Homo sapiens NEK10 (Serine/threonine-protein kinase Nek10)

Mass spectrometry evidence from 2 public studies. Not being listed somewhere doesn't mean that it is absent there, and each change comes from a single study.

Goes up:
doxycycline-induced EWSR1-FLI1 knockdown vs untreated, in human CHLA-10 Ewing sarcoma cells with doxycycline-inducible EWSR1-FLI1 shRNA: 1.9× (n=3)
doxycycline-induced EWSR1-FLI1 knockdown vs untreated, in human SK-ES-1 Ewing sarcoma cells with doxycycline-inducible EWSR1-FLI1 shRNA: 1.5× (n=3)

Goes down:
Plasmax vs DMEM culture medium, in human CRL-1620 brain cancer cells: quantified only in DMEM (n=3)
Plasmax vs EMEM culture medium, in human CRL-1620 brain cancer cells: quantified only in EMEM (n=3)